== TOG domain-containing protein (CELE_F54A3.2) in Caenorhabditis elegans [Q9N4J7] ==

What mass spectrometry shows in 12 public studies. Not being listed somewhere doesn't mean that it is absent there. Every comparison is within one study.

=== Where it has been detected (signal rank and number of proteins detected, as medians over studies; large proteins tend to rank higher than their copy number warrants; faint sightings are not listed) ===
adult worm	#130 of 1900 (1 study)
young adult	#2000 of 5200 (2 studies, 870 to 3100)
whole organism	#2400 of 4500 (3 studies, 2000 to 3100)
whole animal	#2800 of 5000 (3 studies, 2700 to 3800)
whole body	#3300 of 5100 (2 studies, 3200 to 3400)

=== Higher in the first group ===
whole adult C. elegans worms; day 15 vs day 1 of adulthood, wild type: 3.8-fold (n=4)